# PPIC – Peptidyl-prolyl cis-trans isomerase, Sus scrofa

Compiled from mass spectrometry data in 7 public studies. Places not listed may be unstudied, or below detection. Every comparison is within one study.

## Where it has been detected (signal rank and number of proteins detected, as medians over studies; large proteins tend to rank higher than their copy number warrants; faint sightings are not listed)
- cecum	rank 510 of 3500 (1 study)
- breast	rank 700 of 2200 (1 study)
- articular cartilage	rank 350 of 520 (1 study)
- pancreatic ductal organoids	rank 1600 of 8300 (1 study)
- sperm	rank 760 of 1800 (1 study)
- lung	rank 1500 of 6100 (1 study)
- distal colon	rank 1400 of 3200 (1 study)
- longissimus dorsi muscle	rank 2800 of 5100 (1 study)
- duodenum	rank 2400 of 3500 (1 study)

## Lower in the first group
- 6 months vs 0 months old, small-body Lijiang pigs [longissimus dorsi muscle of small-body Lijiang pigs]: 4.3-fold (n=3)